## ARF1 (ADP-ribosylation factor), Macaca mulatta [F7H235]

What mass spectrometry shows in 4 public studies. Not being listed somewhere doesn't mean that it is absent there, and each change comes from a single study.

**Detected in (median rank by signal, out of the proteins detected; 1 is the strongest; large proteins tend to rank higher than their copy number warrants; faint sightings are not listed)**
hippocampus  #84 of 5800 (1 study)
superior temporal gyrus  #86 of 6000 (1 study)
supramarginal gyrus  #93 of 6200 (1 study)
pituitary gland  #120 of 7200 (1 study)
frontal pole  #120 of 6000 (1 study)
stomach  #140 of 6600 (1 study)
hypothalamus  #140 of 6100 (1 study)
entorhinal cortex  #71 of 1300 (1 study)
cecum  #170 of 6500 (1 study)
primary visual cortex  #78 of 1200 (1 study)
adrenal gland  #190 of 7100 (1 study)
thyroid gland  #180 of 5000 (1 study)
kidney  #220 of 5900 (1 study)
lung  #260 of 6200 (1 study)
pancreas  #240 of 5300 (1 study)
aortic arch  #240 of 4800 (1 study)
spleen  #280 of 6400 (1 study)
carotid artery  #230 of 4500 (1 study)
thymus  #300 of 6800 (1 study)
fallopian tube  #300 of 6400 (1 study)
uterus  #280 of 4800 (1 study)
skin of back  #310 of 5300 (1 study)
femoral vein  #260 of 3300 (1 study)
duodenum  #360 of 5900 (1 study)
ileocecum  #370 of 5300 (1 study)
ovary  #340 of 4400 (1 study)
femoral artery  #320 of 3500 (1 study)
heart  #360 of 3300 (1 study)
liver  #540 of 4900 (1 study)
facial skin  #470 of 3400 (1 study)
seminal plasma  #660 of 1600 (1 study)

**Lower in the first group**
albumin-depleted amniotic fluid from pregnant rhesus macaques | gestation day 135 vs day 85 | 1.5x (n=7)